**Proteins in exosomes released by human ZR-75 breast cancer cells [1-170 of 341]**

ZR-75 is an estrogen receptor-positive human breast cancer line, classed in this study as luminal B. Exosomes were collected from 96-hour conditioned medium made with exosome-depleted serum. They were purified by serial ultracentrifugation with 0.22 µm filtration and a washed 100,000 g pellet, and analysed by label-free SWATH mass spectrometry.

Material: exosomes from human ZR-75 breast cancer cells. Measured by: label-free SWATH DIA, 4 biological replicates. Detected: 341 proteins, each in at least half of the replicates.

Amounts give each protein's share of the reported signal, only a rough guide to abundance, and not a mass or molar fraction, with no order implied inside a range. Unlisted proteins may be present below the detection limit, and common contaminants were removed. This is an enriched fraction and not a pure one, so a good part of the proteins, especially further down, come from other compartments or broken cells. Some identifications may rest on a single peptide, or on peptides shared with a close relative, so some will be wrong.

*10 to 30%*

| symbol | accession | description | usual location |
| --- | --- | --- | --- |
| H4C1 | P62805 | Histone H4 | nucleus and chromosome |

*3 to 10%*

| gene | accession | protein name | usual location |
| --- | --- | --- | --- |
| H2AC18 | Q6FI13 | Histone H2A type 2-A | nucleus and chromosome |
| H2AC6 | Q93077 | Histone H2A type 1-C | nucleus and chromosome |
| H2AX | P16104 | Histone H2AX | nucleus and chromosome |
| H2BC11 | P06899 | Histone H2B type 1-J | nucleus and chromosome |
| H2BC18 | Q5QNW6 | Histone H2B type 2-F | nucleus and chromosome |
| S100A16 | Q96FQ6 | Protein S100-A16 | nucleus and nucleolus |
| SLC3A2 | P08195 | Amino acid transporter heavy chain SLC3A2 | apical cell membrane and cell membrane |

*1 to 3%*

| gene name | protein id | name | usual location |
| --- | --- | --- | --- |
| ANXA2 | P07355 | Annexin A2 | secreted and extracellular space |
| ANXA6 | P08133 | Annexin A6 | cytoplasm and melanosome |
| ATP1A1 | P05023 | Sodium/potassium-transporting ATPase subunit alpha-1 | cell membrane and basolateral cell membrane |
| BANF1 | O75531 | Barrier-to-autointegration factor | nucleus and chromosome |
| CD9 | P21926 | CD9 antigen | cell membrane and membrane |
| FASN | P49327 | Fatty acid synthase | cytoplasm and melanosome |
| GAPDH | P04406 | Glyceraldehyde-3-phosphate dehydrogenase | cytoplasm and cytosol |
| PTGFRN | Q9P2B2 | Prostaglandin F2 receptor negative regulator | endoplasmic reticulum and Golgi |
| S100A14 | Q9HCY8 | Protein S100-A14 | cytoplasm |
| SLC1A5 | Q15758 | Neutral amino acid transporter B(0) | cell membrane and melanosome |

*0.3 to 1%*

| gene | accession | description | usual location |
| --- | --- | --- | --- |
| AGRN | O00468 | Agrin | secreted and extracellular space |
| ALDOA | P04075 | Fructose-bisphosphate aldolase A | cytoplasm and myofibril |
| ANXA5 | P08758 | Annexin A5 |  |
| ARRDC1 | Q8N5I2 | Arrestin domain-containing protein 1 | cell membrane |
| CD81 | P60033 | CD81 antigen | cell membrane and basolateral cell membrane |
| CFL1 | P23528 | Cofilin-1 | nucleus and cytoplasm |
| CLTC | Q00610 | Clathrin heavy chain 1 | cytoplasmic vesicle membrane and membrane |
| EEF1A1 | P68104 | Elongation factor 1-alpha 1 | cytoplasm and nucleus |
| ENO1 | P06733 | Alpha-enolase | cytoplasm and cell membrane |
| EPCAM | P16422 | Epithelial cell adhesion molecule | lateral cell membrane and cell junction |
| H2AZ1 | P0C0S5 | Histone H2A.Z | nucleus and chromosome |
| HSPA8 | P11142 | Heat shock cognate 71 kDa protein | cytoplasm and melanosome |
| IGSF8 | Q969P0 | Immunoglobulin superfamily member 8 | cell membrane |
| ITGA2 | P17301 | Integrin alpha-2 | membrane |
| ITGB1 | P05556 | Integrin beta-1 | cell membrane and cell projection |
| LGALS3BP | Q08380 | Galectin-3-binding protein | secreted and extracellular space |
| MACROH2A1 | O75367 | Core histone macro-H2A.1 | nucleus and chromosome |
| PDCD6IP | Q8WUM4 | Programmed cell death 6-interacting protein | cytoplasm and cytosol |
| PGK1 | P00558 | Phosphoglycerate kinase 1 | cytoplasm and cytosol |
| PKM | P14618 | Pyruvate kinase PKM | cytoplasm and nucleus |
| PPIA | P62937 | Peptidyl-prolyl cis-trans isomerase A | cytoplasm and secreted |
| RAP1B | P61224 | Ras-related protein Rap-1b | cell membrane and cytoplasm |
| SDCBP | O00560 | Syntenin-1 | cell junction and focal adhesion |
| STOM | P27105 | Stomatin | cell membrane and cytoplasm |
| TACSTD2 | P09758 | Tumor-associated calcium signal transducer 2 | membrane |
| THBS1 | P07996 | Thrombospondin-1 | secreted and cell surface |
| TUBA1B | P68363 | Tubulin alpha-1B chain | cytoplasm and cytoskeleton |

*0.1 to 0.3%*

| gene | accession | name | usual location |
| --- | --- | --- | --- |
| ABCC4 | O15439 | ATP-binding cassette sub-family C member 4 | basolateral cell membrane and apical cell membrane |
| ADAM10 | O14672 | Disintegrin and metalloproteinase domain-containing protein 10 | cell membrane and Golgi |
| ANXA1 | P04083 | Annexin A1 | nucleus and cytoplasm |
| ANXA11 | P50995 | Annexin A11 | cytoplasm and melanosome |
| ANXA4 | P09525 | Annexin A4 | zymogen granule membrane |
| ANXA7 | P20073 | Annexin A7 |  |
| ATP1B1 | P05026 | Sodium/potassium-transporting ATPase subunit beta-1 | cell membrane and apical cell membrane |
| BST2 | Q10589 | Bone marrow stromal antigen 2 | Golgi and cell membrane |
| CA12 | O43570 | Carbonic anhydrase 12 | membrane and cell membrane |
| CCT3 | P49368 | T-complex protein 1 subunit gamma | cytoplasm |
| CD59 | P13987 | CD59 glycoprotein | cell membrane and secreted |
| CDC42 | P60953 | Cell division control protein 42 homolog | cell membrane and cytoplasm |
| CLIC1 | O00299 | Chloride intracellular channel protein 1 | nucleus and cytoplasm |
| CPNE3 | O75131 | Copine-3 | nucleus and cytoplasm |
| CTSD | P07339 | Cathepsin D | lysosome and melanosome |
| DSTN | P60981 | Destrin |  |
| EEF1A2 | Q05639 | Elongation factor 1-alpha 2 | endoplasmic reticulum |
| EEF2 | P13639 | Elongation factor 2 | cytoplasm and nucleus |
| EHD1 | Q9H4M9 | EH domain-containing protein 1 | recycling endosome membrane and early endosome membrane |
| EZR | P15311 | Ezrin | apical cell membrane and cell projection |
| FLNA | P21333 | Filamin-A | cytoplasm and cell cortex |
| G6PD | P11413 | Glucose-6-phosphate 1-dehydrogenase | cytoplasm and cytosol |
| GNAI2 | P04899 | Guanine nucleotide-binding protein G(i) subunit alpha-2 | cytoplasm and cytoskeleton |
| GNB2 | P62879 | Guanine nucleotide-binding protein G(I)/G(S)/G(T) subunit beta-2 | cytoplasm and perinuclear region |
| H1-2 | P16403 | Histone H1.2 | nucleus and chromosome |
| H2BC19P | Q6DRA6 | Putative histone H2B type 2-D | nucleus and chromosome |
| HSP90AA1 | P07900 | Heat shock protein HSP 90-alpha | nucleus and cytoplasm |
| HSPA1B | P0DMV9 | Heat shock 70 kDa protein 1B | cytoplasm and cytoskeleton |
| HSPB1 | P04792 | Heat shock protein beta-1 | cytoplasm and nucleus |
| IGSF3 | O75054 | Immunoglobulin superfamily member 3 | membrane |
| IQGAP1 | P46940 | Ras GTPase-activating-like protein IQGAP1 | cell membrane and nucleus |
| ITGA3 | P26006 | Integrin alpha-3 | cell membrane and cell projection |
| ITGAV | P06756 | Integrin alpha-V | cell membrane and cell junction |
| ITGB3 | P05106 | Integrin beta-3 | cell membrane and cell projection |
| JUP | P14923 | Junction plakoglobin | cell junction and adherens junction |
| LAMP2 | P13473 | Lysosome-associated membrane glycoprotein 2 | lysosome and endosome membrane |
| LDHA | P00338 | L-lactate dehydrogenase A chain | cytoplasm |
| MUC1 | P15941 | Mucin-1 | apical cell membrane and secreted |
| MVP | Q14764 | Major vault protein | cytoplasm and nucleus |
| NRAS | P01111 | GTPase NRas | cell membrane and Golgi |
| PDIA3 | P30101 | Protein disulfide-isomerase A3 | endoplasmic reticulum and melanosome |
| PRDX1 | Q06830 | Peroxiredoxin-1 | cytoplasm and melanosome |
| PSMA2 | P25787 | Proteasome subunit alpha type-2 | cytoplasm and nucleus |
| PSMA6 | P60900 | Proteasome subunit alpha type-6 | cytoplasm and nucleus |
| RAB1B | Q9H0U4 | Ras-related protein Rab-1B | cytoplasm and membrane |
| RAB7A | P51149 | Ras-related protein Rab-7a | cytoplasmic vesicle and phagosome membrane |
| RAC1 | P63000 | Ras-related C3 botulinum toxin substrate 1 | cell membrane and melanosome |
| TNC | P24821 | Tenascin | secreted and extracellular space |
| TPI1 | P60174 | Triosephosphate isomerase | cytoplasm |
| TSG101 | Q99816 | Tumor susceptibility gene 101 protein | cytoplasm and early endosome membrane |
| TUBB | P07437 | Tubulin beta chain | cytoplasm and cytoskeleton |
| UBA52 | P62987 | Ubiquitin-ribosomal protein eL40 fusion protein | cytoplasm and nucleus |
| VCP | P55072 | Transitional endoplasmic reticulum ATPase | cytoplasm and cytosol |
| YWHAZ | P63104 | 14-3-3 protein zeta/delta | cytoplasm and melanosome |

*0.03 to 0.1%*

| gene name | accession | protein | usual location |
| --- | --- | --- | --- |
| AGR2 | O95994 | Anterior gradient protein 2 homolog | secreted and endoplasmic reticulum |
| ARF1 | P84077 | ADP-ribosylation factor 1 | Golgi and synapse |
| ARF6 | P62330 | ADP-ribosylation factor 6 | cytoplasm and cytosol |
| BSG | P35613 | Basigin | melanosome and cell membrane |
| CA2 | P00918 | Carbonic anhydrase 2 | cytoplasm and cell membrane |
| CAPZA1 | P52907 | F-actin-capping protein subunit alpha-1 | cytoplasm and cytoskeleton |
| CCT2 | P78371 | T-complex protein 1 subunit beta | cytoplasm |
| CCT4 | P50991 | T-complex protein 1 subunit delta | cytoplasm and melanosome |
| CCT5 | P48643 | T-complex protein 1 subunit epsilon | cytoplasm and cytoskeleton |
| CCT7 | Q99832 | T-complex protein 1 subunit eta | cytoplasm |
| CCT8 | P50990 | T-complex protein 1 subunit theta | cytoplasm and cytoskeleton |
| CD47 | Q08722 | Leukocyte surface antigen CD47 | cell membrane |
| CORO1B | Q9BR76 | Coronin-1B | cytoplasm and cytoskeleton |
| CRABP2 | P29373 | Cellular retinoic acid-binding protein 2 | cytoplasm and endoplasmic reticulum |
| CTNNA1 | P35221 | Catenin alpha-1 | cytoplasm and cytoskeleton |
| CTNND1 | O60716 | Catenin delta-1 | cell junction and adherens junction |
| CYFIP1 | Q7L576 | Cytoplasmic FMR1-interacting protein 1 | cytoplasm and perinuclear region |
| DIP2B | Q9P265 | Disco-interacting protein 2 homolog B | cell projection and dendrite |
| DSP | P15924 | Desmoplakin | cell junction and desmosome |
| F10 | P00742 | Coagulation factor X | secreted |
| GDI2 | P50395 | Rab GDP dissociation inhibitor beta | cytoplasm and membrane |
| GNA13 | Q14344 | Guanine nucleotide-binding protein subunit alpha-13 | cell membrane and melanosome |
| GNAI3 | P08754 | Guanine nucleotide-binding protein G(i) subunit alpha-3 | cytoplasm and cell membrane |
| GNAS | Q5JWF2 | Guanine nucleotide-binding protein G(s) subunit alpha isoforms XLas | cell membrane and apical cell membrane |
| GNB1 | P62873 | Guanine nucleotide-binding protein G(I)/G(S)/G(T) subunit beta-1 |  |
| GPI | P06744 | Glucose-6-phosphate isomerase | cytoplasm and secreted |
| H1-5 | P16401 | Histone H1.5 | nucleus and chromosome |
| H3-4 | Q16695 | Histone H3.1t | nucleus and chromosome |
| HSP90AB1 | P08238 | Heat shock protein HSP 90-beta | cytoplasm and melanosome |
| HSPD1 | P10809 | 60 kDa heat shock protein, mitochondrial | mitochondrion |
| ILK | Q13418 | Scaffold protein ILK | cell junction and focal adhesion |
| ITGA6 | P23229 | Integrin alpha-6 | cell membrane |
| KRT18 | P05783 | Keratin, type I cytoskeletal 18 | nucleus and cytoplasm |
| KRT8 | P05787 | Keratin, type II cytoskeletal 8 | cytoplasm and nucleus |
| LSR | Q86X29 | Lipolysis-stimulated lipoprotein receptor | cell membrane and cell junction |
| MFGE8 | Q08431 | Lactadherin | membrane and secreted |
| MVB12A | Q96EY5 | Multivesicular body subunit 12A | cytoplasm and nucleus |
| MYH9 | P35579 | Myosin-9 | cytoplasm and cytoskeleton |
| MYL6 | P60660 | Myosin light polypeptide 6 |  |
| NHERF1 | O14745 | Na(+)/H(+) exchange regulatory cofactor NHE-RF1 | cytoplasm and apical cell membrane |
| NME2 | P22392 | Nucleoside diphosphate kinase B | cytoplasm and cell projection |
| NQO1 | P15559 | NAD(P)H dehydrogenase [quinone] 1 | cytoplasm and cytosol |
| PARK7 | Q99497 | Parkinson disease protein 7 | cell membrane and cytoplasm |
| PFN1 | P07737 | Profilin-1 | cytoplasm and cytoskeleton |
| PLXNB2 | O15031 | Plexin-B2 | cell membrane |
| PRDX2 | P32119 | Peroxiredoxin-2 | cytoplasm |
| PROM2 | Q8N271 | Prominin-2 | apical cell membrane and basolateral cell membrane |
| PSMA4 | P25789 | Proteasome subunit alpha type-4 | cytoplasm and nucleus |
| PSMA5 | P28066 | Proteasome subunit alpha type-5 | cytoplasm and nucleus |
| RAB11B | Q15907 | Ras-related protein Rab-11B | recycling endosome membrane and cytoplasmic vesicle |
| RAB14 | P61106 | Ras-related protein Rab-14 | recycling endosome and early endosome membrane |
| RAB27B | O00194 | Ras-related protein Rab-27B | membrane and late endosome |
| RAB5C | P51148 | Ras-related protein Rab-5C | cell membrane and early endosome membrane |
| RHOA | P61586 | Transforming protein RhoA | cell membrane and cytoplasm |
| RRAS | P10301 | Ras-related protein R-Ras | cell membrane |
| S100A11 | P31949 | Protein S100-A11 | cytoplasm and nucleus |
| S100A8 | P05109 | Protein S100-A8 | secreted and cytoplasm |
| SCARB1 | Q8WTV0 | Scavenger receptor class B member 1 | cell membrane and membrane |
| SERINC5 | Q86VE9 | Serine incorporator 5 | cell membrane and cytoplasm |
| SLC44A2 | Q8IWA5 | Choline transporter-like protein 2 | cell membrane and mitochondrion |
| SLC7A2 | P52569 | Cationic amino acid transporter 2 | cell membrane |
| SLC7A5 | Q01650 | Large neutral amino acids transporter small subunit 1 | apical cell membrane and cell membrane |
| SOD1 | P00441 | Superoxide dismutase [Cu-Zn] | cytoplasm and nucleus |
| STIM2 | Q9P246 | Stromal interaction molecule 2 | endoplasmic reticulum |
| STXBP3 | O00186 | Syntaxin-binding protein 3 | cytoplasm and cytosol |
| TCP1 | P17987 | T-complex protein 1 subunit alpha | cytoplasm and cytosol |
| TFRC | P02786 | Transferrin receptor protein 1 | cell membrane and melanosome |
| TOP1 | P11387 | DNA topoisomerase 1 | nucleus and nucleolus |
| TPBG | Q13641 | Trophoblast glycoprotein | cell membrane |
| VIM | P08670 | Vimentin | cytoplasm and cytoskeleton |
| VPS4A | Q9UN37 | Vacuolar protein sorting-associated protein 4A | late endosome membrane and midbody |

After the histones, the amino acid transporter subunits SLC3A2 (CD98) and SLC1A5 are abundant, along with fatty acid synthase, the Na+/K+-ATPase and S100A16/S100A14. Exosome markers include CD9, CD81, syntenin-1, ALIX, ARRDC1 and PTGFRN. As in other ultracentrifuge preparations, the high histone signal may partly come from non-vesicular material.